Title: TG 16:0_18:1_18:3

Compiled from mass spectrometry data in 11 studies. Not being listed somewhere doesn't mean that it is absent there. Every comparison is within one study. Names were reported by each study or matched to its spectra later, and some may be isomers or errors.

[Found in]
blood plasma (Homo sapiens)  2 studies
liver (Mus musculus)  2 studies
aerial parts (Arabidopsis thaliana)  1 study
skeletal muscle (Danio rerio)  1 study
bone (Homo sapiens)  1 study
blood (Homo sapiens)  1 study
white adipose tissue (Homo sapiens)  1 study
adrenal gland (Mus musculus)  1 study
brown adipose tissue (Mus musculus)  1 study
feces (Mus musculus)  1 study
kidney (Mus musculus)  1 study
blood plasma (Mus musculus)  1 study
lung (Mus musculus)  1 study
lung (Mus musculus with Mycobacterium tuberculosis)  1 study
bone marrow-derived macrophages (Mus musculus)  1 study
aerial parts (Oryza sativa)  1 study
aerial parts (Solanum melongena)  1 study

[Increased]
bone marrow-derived macrophages from mice | LPS plus IFNγ vs untreated | 13-fold (n=4)

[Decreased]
lung of adult female BALB/c mice | 12 weeks after Mycobacterium tuberculosis infection vs uninfected | 3.3-fold (n=5)